# Srpx2 Sushi repeat-containing protein SRPX2, Rattus norvegicus

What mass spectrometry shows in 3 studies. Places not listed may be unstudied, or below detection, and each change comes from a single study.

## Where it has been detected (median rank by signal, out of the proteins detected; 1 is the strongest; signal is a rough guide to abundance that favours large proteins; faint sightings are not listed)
* biotube graft | no. 1000 of 1600 (1 study)
* bone marrow mesenchymal stromal cells | no. 3100 of 7300 (1 study)

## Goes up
* 3 days of differentiation vs undifferentiated myoblasts [membrane-enriched fraction of rat L6 myoblast cell line differentiated into myotubes]: 2.4x (n=3)
* 7-day myotubes vs undifferentiated myoblasts [membrane-enriched fraction of rat L6 myoblast cell line differentiated into myotubes]: 3.6x (n=3)